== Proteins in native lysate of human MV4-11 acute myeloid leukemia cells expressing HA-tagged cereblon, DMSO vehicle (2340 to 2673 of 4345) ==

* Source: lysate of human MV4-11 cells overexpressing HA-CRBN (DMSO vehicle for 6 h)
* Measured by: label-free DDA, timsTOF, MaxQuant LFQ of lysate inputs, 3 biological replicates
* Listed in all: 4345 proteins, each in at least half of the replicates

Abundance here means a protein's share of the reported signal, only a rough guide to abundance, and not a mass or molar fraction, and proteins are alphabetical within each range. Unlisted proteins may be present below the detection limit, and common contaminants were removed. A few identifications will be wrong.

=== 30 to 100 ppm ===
* AAAS – Aladin
* AACS – Acetoacetyl-CoA synthetase
* AAR2 – Protein AAR2 homolog
* ABCF3 – ATP-binding cassette sub-family F member 3
* ABR – Active breakpoint cluster region-related protein
* ACADSB – Short/branched chain specific acyl-CoA dehydrogenase, mitochondrial
* ACBD3 – Golgi resident protein GCP60
* ACP3 – Prostatic acid phosphatase
* ADAM10 – Disintegrin and metalloproteinase domain-containing protein 10
* ADD1 – Alpha-adducin
* AGO2 – Protein argonaute-2
* AK3 – GTP:AMP phosphotransferase AK3, mitochondrial
* ALCAM – CD166 antigen
* ALG1 – Chitobiosyldiphosphodolichol beta-mannosyltransferase
* ARFGAP1 – ADP-ribosylation factor GTPase-activating protein 1
* ARFGAP3 – ADP-ribosylation factor GTPase-activating protein 3
* ARHGAP15 – Rho GTPase-activating protein 15
* ARHGEF6 – Rho guanine nucleotide exchange factor 6
* ATL2 – Atlastin-2
* ATP2A3 – Sarcoplasmic/endoplasmic reticulum calcium ATPase 3
* ATP6AP1 – V-type proton ATPase subunit S1
* ATP6V1C1 – V-type proton ATPase subunit C 1
* ATP6V1D – V-type proton ATPase subunit D
* ATP6V1F – V-type proton ATPase subunit F
* ATRN – Attractin
* BABAM2 – BRISC and BRCA1-A complex member 2
* BAZ1A – Bromodomain adjacent to zinc finger domain protein 1A
* BCAT2 – Branched-chain-amino-acid aminotransferase, mitochondrial
* BDH1 – D-beta-hydroxybutyrate dehydrogenase, mitochondrial
* BRAT1 – Integrator complex assembly factor BRAT1
* BROX – BRO1 domain-containing protein BROX
* C6orf120 – UPF0669 protein C6orf120
* CASP1 – Caspase-1
* CC2D1A – Coiled-coil and C2 domain-containing protein 1A
* CCDC134 – Coiled-coil domain-containing protein 134
* CD180 – CD180 antigen
* CDC20 – Cell division cycle protein 20 homolog
* CDK12 – Cyclin-dependent kinase 12
* CDK5 – Cyclin-dependent kinase 5
* CDK9 – Cyclin-dependent kinase 9
* CDKN2AIP – CDKN2A-interacting protein
* CELF1 – CUGBP Elav-like family member 1
* CEP43 – Centrosomal protein 43
* CETN2 – Centrin-2
* CFDP1 – Craniofacial development protein 1
* CHMP3 – Charged multivesicular body protein 3
* CLASP1 – CLIP-associating protein 1
* CLEC11A – C-type lectin domain family 11 member A
* CNOT3 – CCR4-NOT transcription complex subunit 3
* COA3 – Cytochrome c oxidase assembly factor 3 homolog, mitochondrial
* COA6 – Cytochrome c oxidase assembly factor 6 homolog
* COASY – Bifunctional coenzyme A synthase
* COL6A1 – Collagen alpha-1(VI) chain
* COMMD4 – COMM domain-containing protein 4
* COX17 – Cytochrome c oxidase copper chaperone
* CPD – Carboxypeptidase D
* CPNE3 – Copine-3
* CPSF4 – Cleavage and polyadenylation specificity factor subunit 4
* CRTC1 – CREB-regulated transcription coactivator 1
* CRYZ – Quinone oxidoreductase
* CSNK1D – Casein kinase I isoform delta
* CTSA – Lysosomal protective protein
* CUTC – Copper homeostasis protein cutC homolog
* CWC27 – Spliceosome-associated protein CWC27 homolog
* CYB561D2 – Transmembrane reductase CYB561D2
* DAD1 – Dolichyl-diphosphooligosaccharide--protein glycosyltransferase subunit DAD1
* DARS2 – Aspartate--tRNA ligase, mitochondrial
* DCTD – Deoxycytidylate deaminase
* DDI2 – Protein DDI1 homolog 2
* DDX20 – Probable ATP-dependent RNA helicase DDX20
* DDX27 – Probable ATP-dependent RNA helicase DDX27
* DDX41 – Probable ATP-dependent RNA helicase DDX41
* DDX52 – Probable ATP-dependent RNA helicase DDX52
* DEF6 – Differentially expressed in FDCP 6 homolog
* DENND3 – DENN domain-containing protein 3
* DHX16 – Pre-mRNA-splicing factor ATP-dependent RNA helicase DHX16
* DIDO1 – Death-inducer obliterator 1
* DNAJC21 – DnaJ homolog subfamily C member 21
* DOCK8 – Dedicator of cytokinesis protein 8
* DPP7 – Dipeptidyl peptidase 2
* DPP9 – Dipeptidyl peptidase 9
* DSTN – Destrin
* EEA1 – Early endosome antigen 1
* EIF2B5 – Translation initiation factor eIF2B subunit epsilon
* EIF4EBP2 – Eukaryotic translation initiation factor 4E-binding protein 2
* ELMO1 – Engulfment and cell motility protein 1
* ELMO2 – Engulfment and cell motility protein 2
* EMC2 – ER membrane protein complex subunit 2
* ENO2 – Gamma-enolase
* ERI1 – 3'-5' exoribonuclease 1
* ESF1 – ESF1 homolog
* EXOC1 – Exocyst complex component 1
* EXOC4 – Exocyst complex component 4
* EXOSC3 – Exosome complex component RRP40
* FAM136A – Protein FAM136A
* FANCD2 – Fanconi anemia group D2 protein
* FBXL12 – F-box/LRR-repeat protein 12
* FHOD1 – FH1/FH2 domain-containing protein 1
* FKBP15 – FK506-binding protein 15
* FLNB – Filamin-B
* FOXK1 – Forkhead box protein K1
* GABARAPL2 – Gamma-aminobutyric acid receptor-associated protein-like 2
* GALNT2 – Polypeptide N-acetylgalactosaminyltransferase 2
* GATD1 – Glutamine amidotransferase-like class 1 domain-containing protein 1
* GBA1 – Lysosomal acid glucosylceramidase
* GCSH – Glycine cleavage system H protein, mitochondrial
* GGT1/GGT3P/GGT2P – Glutathione hydrolase 1 proenzyme
* GINS2 – DNA replication complex GINS protein PSF2
* GLB1 – Beta-galactosidase
* GLE1 – mRNA export factor GLE1
* GMFB – Glia maturation factor beta
* GNAS – Guanine nucleotide-binding protein G(s) subunit alpha isoforms short
* GNL1 – Guanine nucleotide-binding protein-like 1
* GNL3L – Guanine nucleotide-binding protein-like 3-like protein
* GNPNAT1 – Glucosamine 6-phosphate N-acetyltransferase
* GOLGA5 – Golgin subfamily A member 5
* GOSR1 – Golgi SNAP receptor complex member 1
* GPKOW – G-patch domain and KOW motifs-containing protein
* GPT2 – Alanine aminotransferase 2
* GTF3C5 – General transcription factor 3C polypeptide 5
* GTPBP1 – GTP-binding protein 1
* HAUS1 – HAUS augmin-like complex subunit 1
* HEATR3 – HEAT repeat-containing protein 3
* HERC4 – Probable E3 ubiquitin-protein ligase HERC4
* HGS – Hepatocyte growth factor-regulated tyrosine kinase substrate
* HIBADH – 3-hydroxyisobutyrate dehydrogenase, mitochondrial
* HIKESHI – Protein Hikeshi
* HLA-H – Putative HLA class I histocompatibility antigen, alpha chain H
* HMGCL – Hydroxymethylglutaryl-CoA lyase, mitochondrial
* HMOX1 – Heme oxygenase 1
* HTATIP2 – Protein HTATIP2
* IAH1 – Isoamyl acetate-hydrolyzing esterase 1 homolog
* IDH3G – Isocitrate dehydrogenase [NAD] subunit gamma, mitochondrial
* IKBKB – Inhibitor of nuclear factor kappa-B kinase subunit beta
* ILK – Scaffold protein ILK
* ILKAP – Integrin-linked kinase-associated serine/threonine phosphatase 2C
* ISY1 – Pre-mRNA-splicing factor ISY1 homolog
* IWS1 – Protein IWS1 homolog
* KDM2A – Lysine-specific demethylase 2A
* KEAP1 – Kelch-like ECH-associated protein 1
* KYAT3 – Kynurenine--oxoglutarate transaminase 3
* LAMTOR2 – Ragulator complex protein LAMTOR2
* LAMTOR3 – Ragulator complex protein LAMTOR3
* LARP4 – La-related protein 4
* LIMS1 – LIM and senescent cell antigen-like-containing domain protein 1
* LIPA – Lysosomal acid lipase/cholesteryl ester hydrolase
* LPCAT1 – Lysophosphatidylcholine acyltransferase 1
* LPCAT2 – Lysophosphatidylcholine acyltransferase 2
* LRRC40 – Leucine-rich repeat-containing protein 40
* LYRM7 – Complex III assembly factor LYRM7
* MARK2 – Serine/threonine-protein kinase MARK2
* MBLAC2 – Acyl-coenzyme A thioesterase MBLAC2
* MBOAT7 – Membrane-bound acylglycerophosphatidylinositol O-acyltransferase MBOAT7
* MCU – Calcium uniporter protein, mitochondrial
* METTL1 – tRNA (guanine-N(7)-)-methyltransferase
* MFSD1 – Lysosomal dipeptide transporter MFSD1
* MLLT1 – Protein ENL
* MMAB – Corrinoid adenosyltransferase MMAB
* MMS22L – Protein MMS22-like
* MPHOSPH10 – U3 small nucleolar ribonucleoprotein protein MPP10
* MPV17L2 – Mpv17-like protein 2
* MRPL10 – Large ribosomal subunit protein uL10m
* MRPL17 – Large ribosomal subunit protein bL17m
* MRPL28 – Large ribosomal subunit protein bL28m
* MRPL3 – Large ribosomal subunit protein uL3m
* MRPL46 – Large ribosomal subunit protein mL46
* MRPL52 – Large ribosomal subunit protein mL52
* MRPS11 – Small ribosomal subunit protein uS11m
* MRPS17 – Small ribosomal subunit protein uS17m
* MRPS23 – Small ribosomal subunit protein mS23
* MRPS27 – Small ribosomal subunit protein mS27
* MRPS35 – Small ribosomal subunit protein mS35
* MRPS7 – Small ribosomal subunit protein uS7m
* MRRF – Ribosome-recycling factor, mitochondrial
* MT-ND1 – NADH-ubiquinone oxidoreductase chain 1
* MTHFD1L – Monofunctional C1-tetrahydrofolate synthase, mitochondrial
* NAPG – Gamma-soluble NSF attachment protein
* NAV3 – Neuron navigator 3
* NBN – Nibrin
* NCDN – Neurochondrin
* NCOR1 – Nuclear receptor corepressor 1
* NCSTN – Nicastrin
* NDC1 – Nucleoporin NDC1
* NDUFA10 – NADH dehydrogenase [ubiquinone] 1 alpha subcomplex subunit 10, mitochondrial
* NDUFAF3 – NADH dehydrogenase [ubiquinone] 1 alpha subcomplex assembly factor 3
* NDUFB3 – NADH dehydrogenase [ubiquinone] 1 beta subcomplex subunit 3
* NENF – Neudesin
* NEU1 – Sialidase-1
* NIBAN2 – Protein Niban 2
* NIFK – MKI67 FHA domain-interacting nucleolar phosphoprotein
* NLN – Neurolysin, mitochondrial
* NOL11 – Nucleolar protein 11
* NOP9 – Nucleolar protein 9
* NSA2 – Ribosome biogenesis protein NSA2 homolog
* NT5DC2 – 5'-nucleotidase domain-containing protein 2
* NUDCD3 – NudC domain-containing protein 3
* NUP85 – Nuclear pore complex protein Nup85
* OGT – UDP-N-acetylglucosamine--peptide N-acetylglucosaminyltransferase 110 kDa subunit
* OS9 – Protein OS-9
* OSBP – Oxysterol-binding protein 1
* OSBPL8 – Oxysterol-binding protein-related protein 8
* PAG1 – Phosphoprotein associated with glycosphingolipid-enriched microdomains 1
* PALM2AKAP2 – PALM2-AKAP2 fusion protein
* PDXP – Chronophin
* PELP1 – Proline-, glutamic acid- and leucine-rich protein 1
* PEPD – Xaa-Pro dipeptidase
* PFKM – ATP-dependent 6-phosphofructokinase, muscle type
* PIGT – GPI-anchor transamidase component PIGT
* PLAUR – Urokinase plasminogen activator surface receptor
* PLBD2 – Putative phospholipase B-like 2
* PLOD3 – Multifunctional procollagen lysine hydroxylase and glycosyltransferase LH3
* PLXNB2 – Plexin-B2
* PML – Protein PML
* PMVK – Phosphomevalonate kinase
* POLR1A – DNA-directed RNA polymerase I subunit RPA1
* POLR2A – DNA-directed RNA polymerase II subunit RPB1
* POLR2K – DNA-directed RNA polymerases I, II, and III subunit RPABC4
* POP7 – Ribonuclease P protein subunit p20
* PPIL3 – Peptidyl-prolyl cis-trans isomerase-like 3
* PPM1B – Protein phosphatase 1B
* PPM1F – Protein phosphatase 1F
* PPME1 – Protein phosphatase methylesterase 1
* PPP1R10 – Serine/threonine-protein phosphatase 1 regulatory subunit 10
* PRKAA1 – 5'-AMP-activated protein kinase catalytic subunit alpha-1
* PRKRIP1 – PRKR-interacting protein 1
* PRPSAP1 – Phosphoribosyl pyrophosphate synthase-associated protein 1
* PSAP – Prosaposin
* PSMG1 – Proteasome assembly chaperone 1
* PTCD3 – Small ribosomal subunit protein mS39
* PTGR1 – Prostaglandin reductase 1
* PTPN11 – Tyrosine-protein phosphatase non-receptor type 11
* PTRHD1 – Putative peptidyl-tRNA hydrolase PTRHD1
* PUS1 – Pseudouridylate synthase 1 homolog
* PXK – PX domain-containing protein kinase-like protein
* PYGB – Glycogen phosphorylase, brain form
* QDPR – Dihydropteridine reductase
* QTRT2 – Queuine tRNA-ribosyltransferase accessory subunit 2
* RAB32 – Ras-related protein Rab-32
* RAB3A – Ras-related protein Rab-3A
* RABGGTB – Geranylgeranyl transferase type-2 subunit beta
* RAD51 – DNA repair protein RAD51 homolog 1
* RASAL3 – RAS protein activator like-3
* RASSF2 – Ras association domain-containing protein 2
* RBBP5 – Retinoblastoma-binding protein 5
* RBM5 – RNA-binding protein 5
* RCSD1 – CapZ-interacting protein
* RETSAT – All-trans-retinol 13,14-reductase
* RFK – Riboflavin kinase
* RILPL2 – RILP-like protein 2
* RING1 – E3 ubiquitin-protein ligase RING1
* RNF20 – E3 ubiquitin-protein ligase BRE1A
* RNF40 – E3 ubiquitin-protein ligase BRE1B
* RP2 – Protein XRP2
* RPL22L1 – Ribosomal protein eL22-like
* RRP1 – Ribosomal RNA processing protein 1 homolog A
* RRP7A – Ribosomal RNA-processing protein 7 homolog A
* RSRC1 – Serine/Arginine-related protein 53
* RSRC2 – Arginine/serine-rich coiled-coil protein 2
* RTCA – RNA 3'-terminal phosphate cyclase
* RUFY1 – RUN and FYVE domain-containing protein 1
* SAAL1 – Protein SAAL1
* SBNO1 – Protein strawberry notch homolog 1
* SCAF11 – Protein SCAF11
* SCAF8 – SR-related and CTD-associated factor 8
* SCAMP1 – Secretory carrier-associated membrane protein 1
* SCARB1 – Scavenger receptor class B member 1
* SCCPDH – Saccharopine dehydrogenase-like oxidoreductase
* SCFD1 – Sec1 family domain-containing protein 1
* SCLY – Selenocysteine lyase
* SCO2 – Protein SCO2 homolog, mitochondrial
* SCPEP1 – Retinoid-inducible serine carboxypeptidase
* SCYL1 – N-terminal kinase-like protein
* SEC11C – Signal peptidase complex catalytic subunit SEC11C
* SELENOI – Ethanolaminephosphotransferase 1
* SHCBP1 – SHC SH2 domain-binding protein 1
* SHMT1 – Serine hydroxymethyltransferase, cytosolic
* SIN3A – Paired amphipathic helix protein Sin3a
* SLC12A7 – Solute carrier family 12 member 7
* SLC30A7 – Zinc transporter 7
* SLC35A4 – SLC35A4 upstream open reading frame protein
* SMAD2/SMAD3 – Mothers against decapentaplegic homolog 2
* SPTLC2 – Serine palmitoyltransferase 2
* SRA1 – Steroid receptor RNA activator 1
* SREK1 – Splicing regulatory glutamine/lysine-rich protein 1
* SRGN – Serglycin
* SRPK1 – SRSF protein kinase 1
* SSU72 – RNA polymerase II subunit A C-terminal domain phosphatase SSU72
* STAG2 – Cohesin subunit SA-2
* STAMBP – STAM-binding protein
* STIM1 – Stromal interaction molecule 1
* STX8 – Syntaxin-8
* SUGP1 – SURP and G-patch domain-containing protein 1
* SUPV3L1 – ATP-dependent RNA helicase SUPV3L1, mitochondrial
* SURF1 – Surfeit locus protein 1
* TACC1 – Transforming acidic coiled-coil-containing protein 1
* TFAM – Transcription factor A, mitochondrial
* THOC2 – THO complex subunit 2
* THUMPD3 – tRNA (guanine(6)-N(2))-methyltransferase THUMP3
* THYN1 – Thymocyte nuclear protein 1
* TIMM17A – Mitochondrial import inner membrane translocase subunit Tim17-A
* TM9SF4 – Transmembrane 9 superfamily member 4
* TMEM161A – Transmembrane protein 161A
* TMEM192 – Transmembrane protein 192
* TMEM97 – Sigma intracellular receptor 2
* TNPO2 – Transportin-2
* TRAPPC3 – Trafficking protein particle complex subunit 3
* TRMT1 – tRNA (guanine(26)-N(2))-dimethyltransferase
* TRMT61A – tRNA (adenine(58)-N(1))-methyltransferase catalytic subunit TRMT61A
* TTC4 – Tetratricopeptide repeat protein 4
* TXNDC9 – Thioredoxin domain-containing protein 9
* UBE2E2/UBE2E3 – Ubiquitin-conjugating enzyme E2 E2
* UBE2W – Ubiquitin-conjugating enzyme E2 W
* UBE2Z – Ubiquitin-conjugating enzyme E2 Z
* UBE3A – Ubiquitin-protein ligase E3A
* UBE4A – Ubiquitin conjugation factor E4 A
* UQCC1 – Ubiquinol-cytochrome c reductase complex assembly factor 1
* VAMP3 – Vesicle-associated membrane protein 3
* VAMP7 – Vesicle-associated membrane protein 7
* VMP1 – Vacuole membrane protein 1
* VPS16 – Vacuolar protein sorting-associated protein 16 homolog
* VPS33A – Vacuolar protein sorting-associated protein 33A
* VPS36 – Vacuolar protein-sorting-associated protein 36
* VTI1A – Vesicle transport through interaction with t-SNAREs homolog 1A
* VTI1B – Vesicle transport through interaction with t-SNAREs homolog 1B
* WAPL – Wings apart-like protein homolog
* WDHD1 – WD repeat and HMG-box DNA-binding protein 1
* WDR18 – WD repeat-containing protein 18
* WDR33 – pre-mRNA 3' end processing protein WDR33
* WDR4 – tRNA (guanine-N(7)-)-methyltransferase non-catalytic subunit WDR4
* XAB2 – Pre-mRNA-splicing factor SYF1
* XRCC4 – DNA repair protein XRCC4
* YIPF4 – Protein YIPF4
* YJU2 – Splicing factor YJU2
* YTHDF1 – YTH domain-containing family protein 1